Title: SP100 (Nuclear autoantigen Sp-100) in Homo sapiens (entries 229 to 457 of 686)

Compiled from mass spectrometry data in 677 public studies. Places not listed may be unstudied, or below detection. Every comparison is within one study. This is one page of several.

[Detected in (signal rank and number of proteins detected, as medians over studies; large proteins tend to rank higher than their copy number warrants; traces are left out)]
- bone marrow plasma cells [no. 1900 of 4900 (2 studies, 1500 to 2300)]
- cultured adipocytes [no. 2100 of 6000 (1 study)]
- SH-SY5Y cells [no. 2400 of 7800 (4 studies, 360 to 4200)]
- monocytes [no. 1600 of 3400 (2 studies, 1500 to 1800)]
- brain microvascular endothelial cells [no. 1900 of 4900 (5 studies, 1500 to 2600)]
- luminal progenitor cells [no. 2100 of 5800 (1 study)]
- H1299 cells [no. 2500 of 7500 (2 studies, 2100 to 2800)]
- HFFF-TERT fibroblasts [no. 2400 of 6900 (2 studies, 1600 to 3100)]
- A549-ACE2 cells [no. 2200 of 6000 (2 studies, 260 to 4100)]
- CD3+ T cells [no. 1600 of 3100 (1 study)]
- SW1710 cells [no. 1400 of 2500 (1 study)]
- MOLM-13 cells [no. 2500 of 7600 (2 studies, 550 to 4500)]
- MIA PaCa-2 cells [no. 2300 of 6100 (7 studies, 280 to 4000)]
- SNU-387 cells [no. 2300 of 6300 (2 studies, 2200 to 2400)]
- A375 cells [no. 2200 of 5900 (12 studies, middle half 1100 to 3000)]
- LP-1 cells [no. 2600 of 8100 (1 study)]
- olfactory neuroepithelial cells [no. 1600 of 2900 (1 study)]
- exocrine pancreas parenchyma [no. 2300 of 5900 (1 study)]
- proximal tubular epithelial cells [no. 2300 of 6400 (1 study)]
- BLM cells [no. 2600 of 7700 (1 study)]
- Caki-1 cells [no. 1400 of 2200 (1 study)]
- BT-549 cells [no. 2000 of 4800 (3 studies, 600 to 4400)]
- U2OS cells [no. 2600 of 7600 (7 studies, 1100 to 3500)]
- HFF-1 cells (Homo sapiens with Monkeypox virus) [no. 1600 of 3000 (1 study)]
- breast [no. 2300 of 5900 (1 study)]
- hepatocytes [no. 2100 of 5100 (3 studies, 1100 to 3300)]
- HFFF-TERT fibroblasts (Homo sapiens with Vaccinia virus) [no. 2500 of 6900 (2 studies, 1700 to 3300)]
- blood neutrophils [no. 1900 of 3900 (8 studies, middle half 1600 to 2200)]
- IMR-90 cells [no. 2600 of 7500 (1 study)]
- lung [no. 2600 of 7300 (4 studies, 2000 to 3300)]
- lymphoma cell lines [no. 2900 of 9100 (1 study)]
- low-grade serous ovarian carcinoma cell lines [no. 2200 of 5500 (1 study)]
- HFFF-TERT fibroblasts (Homo sapiens with Human betaherpesvirus 5) [no. 2400 of 6200 (1 study)]
- giant cell tumor of bone cells [no. 2600 of 7000 (1 study)]
- astrocytes (Homo sapiens with Severe acute respiratory syndrome coronavirus 2) [no. 2300 of 5600 (1 study)]
- epidermal keratinocytes [no. 1800 of 3400 (2 studies, 1600 to 1900)]
- melanoma [no. 2600 of 7300 (3 studies, 2400 to 4200)]
- AC16 cells [no. 2500 of 6500 (2 studies, 2400 to 2500)]
- colorectal adenoma [no. 2400 of 6300 (2 studies, 1400 to 3500)]
- MDA-MB-231-LM2 cells [no. 2300 of 5600 (1 study)]
- HMEC-1 cells [no. 1800 of 3300 (1 study)]
- T-ALL cells [no. 2700 of 7500 (1 study)]
- RH36 cells [no. 2000 of 4300 (1 study)]
- HepaRG cells [no. 1500 of 2200 (1 study)]
- HSC-6 cells [no. 1800 of 3200 (1 study)]
- PEO1 cells [no. 2500 of 6300 (1 study)]
- tumor interstitial fluid [no. 1500 of 2200 (1 study)]
- SUM159PT cells [no. 2300 of 5600 (5 studies, 830 to 3600)]
- bone marrow mesenchymal stem cells [no. 2300 of 5500 (2 studies, 2000 to 2600)]
- umbilical cord blood [no. 1500 of 2200 (1 study)]
- ABC-1 cells [no. 1800 of 3300 (1 study)]
- SK-OV-3 cells [no. 2000 of 3900 (1 study)]
- THP-1 macrophages [no. 2400 of 5500 (7 studies, 440 to 3600)]
- SK-N-SH cells (Homo sapiens with Severe acute respiratory syndrome coronavirus 2) [no. 2200 of 4600 (1 study)]
- skull [no. 2100 of 4200 (2 studies, 1000 to 3100)]
- neutrophils [no. 1800 of 3200 (3 studies, 1700 to 2200)]
- bone marrow mesenchymal progenitor cells [no. 1900 of 3500 (1 study)]
- BT-20 cells [no. 2900 of 8100 (1 study)]
- RT-112 cells [no. 1600 of 2600 (1 study)]
- MDA-MB-468 cells [no. 3000 of 8800 (2 studies, 1800 to 4200)]
- HUVEC-CS cells [no. 2500 of 5900 (1 study)]
- granulosa cells [no. 2300 of 5200 (2 studies, 2200 to 2500)]
- LN-18 cells [no. 1600 of 2300 (1 study)]
- NALM-6 cells [no. 3000 of 8100 (1 study)]
- SK-MEL-147 cells [no. 2900 of 8000 (1 study)]
- lung tumor [no. 2300 of 4700 (5 studies, 1100 to 3400)]
- hepatic stellate cells [no. 2700 of 6400 (1 study)]
- iPSC-derived astrocytes [no. 2600 of 6000 (2 studies, 2500 to 2700)]
- H4 cells [no. 2400 of 5100 (1 study)]
- astrocytes (Homo sapiens with Human immunodeficiency virus 1 with Severe acute respiratory syndrome coronavirus 2) [no. 2500 of 5600 (1 study)]
- CHME3 cells [no. 2100 of 3800 (1 study)]
- AML cells [no. 2600 of 5800 (4 studies, 1600 to 3700)]
- T24 cells [no. 3000 of 7700 (2 studies, 2100 to 3800)]
- lung microvascular endothelial cells [no. 2300 of 4600 (1 study)]
- CD4+CCR6+ T cells [no. 2400 of 5000 (1 study)]
- CD34+ bone marrow cells [no. 2200 of 4100 (1 study)]
- myospheres [no. 1700 of 2500 (1 study)]
- intracellular in epithelial cells (Pseudomonas aeruginosa with Homo sapiens) [no. 2200 of 4200 (1 study)]
- cultured cancer cells [no. 3100 of 8300 (1 study)]
- astrocytes [no. 2600 of 5600 (1 study)]
- Burkitt lymphoma tumor [no. 2400 of 4900 (1 study)]
- HPAC cells [no. 2200 of 4300 (2 studies, 1500 to 3000)]
- AGS cells [no. 2500 of 5300 (3 studies, 2000 to 2600)]
- PC-3 cells [no. 2800 of 6600 (6 studies, 1700 to 3200)]
- adipose-derived stem cells [no. 1900 of 3100 (1 study)]
- skin [no. 2100 of 3700 (7 studies, 1300 to 2500)]
- hepatocyte spheroids [no. 2000 of 3200 (3 studies, 1300 to 2000)]
- craniopharyngioma [no. 2100 of 3600 (1 study)]
- myocardium [no. 2700 of 6000 (1 study)]
- iPSC-derived macrophages [no. 3000 of 7200 (2 studies, 1500 to 4400)]
- CuFi-5 cells [no. 2100 of 3700 (1 study)]
- LPS141 cells [no. 2900 of 6600 (1 study)]
- RPTEC/TERT1 cells [no. 1800 of 2700 (1 study)]
- cancer cell lines [no. 2900 of 6600 (1 study)]
- epidermis of skin equivalent [no. 2100 of 3700 (1 study)]
- exocrine pancreas [no. 2700 of 5800 (2 studies, 2600 to 2800)]
- HGEK-16 gingival keratinocytes (Homo sapiens with Aggregatibacter actinomycetemcomitans) [no. 2100 of 3300 (1 study)]
- NCI-H1975 cells [no. 2600 of 5500 (2 studies, 1800 to 3500)]
- HaCaT cells [no. 3000 of 7100 (4 studies, 1800 to 3400)]
- head and neck squamous cell carcinoma tumor [no. 3400 of 9200 (1 study)]
- liver [no. 2500 of 5000 (12 studies, middle half 1800 to 3200)]
- THP-1 cells [no. 2800 of 6100 (10 studies, middle half 1600 to 3400)]
- H460 cells [no. 2500 of 4800 (2 studies, 1000 to 3900)]
- HT-29 cells [no. 3100 of 7500 (5 studies, 370 to 3600)]
- HT-1080 cells [no. 2500 of 4600 (4 studies, 1400 to 3000)]
- LX-2 cells [no. 3100 of 7300 (2 studies, 2600 to 3600)]
- olfactory mucosa [no. 2100 of 3300 (1 study)]
- A431 cells [no. 3300 of 8000 (2 studies, 3100 to 3400)]
- MRC-5 cells (Homo sapiens with Simian adenovirus Y25 with Severe acute respiratory syndrome coronavirus 2) [no. 2800 of 5900 (1 study)]
- colon [no. 2500 of 4800 (3 studies, 1400 to 4000)]
- trophectoderm stem cells [no. 2000 of 3000 (1 study)]
- KYSE-270 cells [no. 3300 of 8300 (1 study)]
- ES-2 cells [no. 2600 of 4800 (1 study)]
- coronary artery smooth muscle cells [no. 2200 of 3600 (2 studies, 2000 to 2500)]
- osteoblasts [no. 3100 of 7100 (1 study)]
- iPSC-derived microglia [no. 3000 of 6700 (2 studies, 1800 to 4300)]
- organotypic epidermis [no. 3000 of 6700 (1 study)]
- TT cells [no. 3400 of 8100 (1 study)]
- MRC-5 cells [no. 2900 of 5900 (1 study)]
- LS180 cells [no. 3900 of 11000 (1 study)]
- endometrium [no. 2400 of 4000 (1 study)]
- Jurkat cells [no. 3100 of 6800 (9 studies, middle half 1700 to 4000)]
- SW48 cells [no. 2200 of 3400 (1 study)]
- MD55A3 cells [no. 3300 of 7700 (1 study)]
- Ramos cells [no. 3100 of 6600 (3 studies, 2600 to 4300)]
- thymus [no. 2100 of 3100 (1 study)]
- HGEK-16 gingival keratinocytes [no. 2100 of 3100 (1 study)]
- SNU-C5 cells [no. 3400 of 8000 (1 study)]
- myoblasts (Homo sapiens with Zika virus) [no. 2200 of 3300 (1 study)]
- glioblastoma cells [no. 3200 of 7200 (3 studies, 2200 to 4600)]
- PNT1A cells [no. 2800 of 5300 (1 study)]
- AsPC-1 cells [no. 2800 of 5300 (2 studies, 2700 to 2900)]
- A549 cells (Homo sapiens with Severe acute respiratory syndrome coronavirus 2) [no. 3000 of 6000 (2 studies, 2500 to 3400)]
- JHOC-5 cells [no. 3200 of 6900 (2 studies, 2900 to 3500)]
- myoblasts [no. 2200 of 3400 (1 study)]
- peripheral blood leukocytes [no. 2500 of 4100 (1 study)]
- SNU-C5 cells (Homo sapiens with Escherichia coli) [no. 3700 of 9100 (1 study)]
- K562 cells [no. 3300 of 7200 (14 studies, middle half 2300 to 3700)]
- HCT116 cells [no. 3000 of 6000 (19 studies, middle half 2300 to 3500)]
- A549 cells [no. 3200 of 7100 (16 studies, middle half 1500 to 3500)]
- subcutaneous adipose tissue [no. 2700 of 4800 (2 studies, 2400 to 2900)]
- TEX cells [no. 3200 of 6800 (1 study)]
- MOLT-4 cells [no. 2900 of 5600 (2 studies, 2800 to 3100)]
- testis [no. 3000 of 5700 (1 study)]
- Ishikawa cells [no. 3200 of 6800 (1 study)]
- HGEK-16 gingival keratinocytes (Homo sapiens with Aggregatibacter aphrophilus with Aggregatibacter actinomycetemcomitans) [no. 2300 of 3300 (1 study)]
- pancreatic stellate cells [no. 2600 of 4200 (1 study)]
- kidney [no. 2700 of 4700 (2 studies, 1100 to 4300)]
- pelvis [no. 2900 of 5400 (1 study)]
- HGEK-16 gingival keratinocytes (Homo sapiens with Aggregatibacter aphrophilus) [no. 2300 of 3300 (1 study)]
- right atrium [no. 2900 of 5300 (1 study)]
- OPM-2 cells [no. 3600 of 8100 (1 study)]
- LS1034 cells [no. 3500 of 7900 (1 study)]
- OVCAR-8 cells [no. 3200 of 6300 (2 studies, 2200 to 4200)]
- SK-MEL-2 cells [no. 3300 of 6600 (1 study)]
- NCI-H292 cells [no. 3100 of 6000 (1 study)]
- osteosarcoma cells [no. 3400 of 7100 (1 study)]
- colon mucosa [no. 2600 of 4200 (1 study)]
- iPSC-derived astrocytes (Homo sapiens with JC polyomavirus) [no. 3500 of 7600 (1 study)]
- dermal fibroblasts [no. 3100 of 5800 (7 studies, 340 to 5000)]
- MV4-11 cells [no. 3400 of 6700 (3 studies, 560 to 4800)]
- MEL202 R625G-DEG cells [no. 3600 of 7900 (1 study)]
- microglia [no. 3500 of 7200 (1 study)]
- HepAD38 cells [no. 2700 of 4400 (1 study)]
- UM-UC-3 cells [no. 2600 of 4100 (2 studies, 2000 to 3300)]
- dental pulp stem cells [no. 2700 of 4400 (1 study)]
- CaOV3 cells [no. 2900 of 5000 (1 study)]
- vertebra [no. 3100 of 5700 (1 study)]
- intestinal epithelial cell monolayers [no. 3100 of 5500 (1 study)]
- kidney tubulointerstitium [no. 3400 of 6800 (1 study)]
- left ventricle [no. 3100 of 5600 (4 studies, 2100 to 4000)]
- pancreatic islets [no. 3200 of 5800 (2 studies, 1800 to 4600)]
- OE33 cells [no. 3100 of 5500 (1 study)]
- MFM223 and MDA-MB-231 cells [no. 3500 of 6900 (1 study)]
- HK-2 cells (Homo sapiens with Severe acute respiratory syndrome coronavirus 2) [no. 2800 of 4300 (1 study)]
- skin tumor [no. 3400 of 6500 (1 study)]
- left atrium [no. 3100 of 5300 (1 study)]
- BT-474 cells [no. 3700 of 7300 (2 studies, 2900 to 4400)]
- LNCaP cells [no. 3700 of 7600 (2 studies, 3500 to 4000)]
- PANC-1 cells [no. 3800 of 7800 (3 studies, 2600 to 4700)]
- primary hepatocytes [no. 3200 of 5400 (2 studies, 2700 to 3600)]
- HepG2 cells [no. 3600 of 7000 (10 studies, middle half 2300 to 4500)]
- skin organoid epidermis [no. 3700 of 7100 (1 study)]
- LM3 cells [no. 3200 of 5300 (1 study)]
- colon cancer cells [no. 3400 of 6100 (1 study)]
- DAOY cells [no. 3400 of 5900 (2 studies, 2400 to 4400)]
- intestinal organoid monolayers (Homo sapiens with microbial community) [no. 3500 of 6300 (1 study)]
- A549-hACE2 cells [no. 3600 of 6700 (1 study)]
- colon organoids [no. 3800 of 7500 (1 study)]
- A549-hACE2 cells (Homo sapiens with Severe acute respiratory syndrome coronavirus 2) [no. 3700 of 6700 (1 study)]
- MCF7 cells [no. 3700 of 6900 (9 studies, middle half 3000 to 4200)]
- OV81.2 cells [no. 3800 of 7200 (1 study)]
- Calu-3 cells (Homo sapiens with Severe acute respiratory syndrome coronavirus 2) [no. 3900 of 7400 (3 studies, 1200 to 4600)]
- KURAMOCHI cells [no. 3200 of 5100 (1 study)]
- Caco-2 cells [no. 3300 of 5200 (1 study)]
- jejunal mucosa [no. 3700 of 6400 (1 study)]
- OV231 cells [no. 3900 of 7200 (1 study)]
- KMS-34 cells [no. 3200 of 4700 (1 study)]
- bronchoalveolar lavage fluid [no. 3200 of 4600 (1 study)]
- enteroids [no. 3700 of 6300 (1 study)]
- GSC456 glioblastoma stem cells [no. 3900 of 7000 (1 study)]
- HBEC3-KT cells [no. 3200 of 4600 (1 study)]
- IGROV1 cells [no. 3400 of 5200 (1 study)]
- T47D cells [no. 3600 of 5800 (2 studies, 2500 to 4800)]
- ERα-CALUX cells [no. 3300 of 4700 (1 study)]
- OVCAR-3 cells [no. 4400 of 8700 (2 studies, 4100 to 4700)]
- jejunal enterocytes [no. 3800 of 6200 (1 study)]
- pleura [no. 3600 of 5500 (1 study)]
- colorectal cancer organoids [no. 3900 of 6300 (2 studies, 3400 to 4300)]
- SW620 cells [no. 4000 of 6800 (3 studies, 95 to 4500)]
- aortic smooth muscle cells [no. 3500 of 5300 (1 study)]
- A2780 cells [no. 4200 of 7300 (1 study)]
- DU145 cells [no. 3800 of 6200 (2 studies, 3600 to 4100)]
- SKOV3-IP1 cells [no. 3900 of 6300 (1 study)]
- Calu-3 cells [no. 4300 of 7400 (2 studies, 4100 to 4400)]
- bronchial epithelial cells [no. 3700 of 5500 (1 study)]
- VL-17A cells [no. 3900 of 6100 (1 study)]
- pelvis bone marrow [no. 3700 of 5500 (1 study)]
- Caco-2 cells (Homo sapiens with Severe acute respiratory syndrome coronavirus 2) [no. 3600 of 5200 (1 study)]
- transplanted colon organoids [no. 4100 of 6700 (1 study)]
- SCaBER cells [no. 3700 of 5400 (1 study)]
- glioma stem cells [no. 4800 of 8500 (2 studies, 3900 to 5600)]
- SW480 cells [no. 4600 of 7900 (3 studies, 3100 to 4600)]
- SNU-423 cells [no. 4200 of 6600 (1 study)]
- HaCaT cells (Homo sapiens with Human alphaherpesvirus 1) [no. 4000 of 5800 (1 study)]
- HEK293 cells [no. 4600 of 7500 (9 studies, middle half 4000 to 4900)]
- ovarian clear cell carcinoma cells [no. 4200 of 6100 (1 study)]
- A549 cells (Homo sapiens with Simian adenovirus Y25 with Severe acute respiratory syndrome coronavirus 2) [no. 4300 of 6400 (1 study)]
- patient-derived tumoroids [no. 4500 of 6600 (1 study)]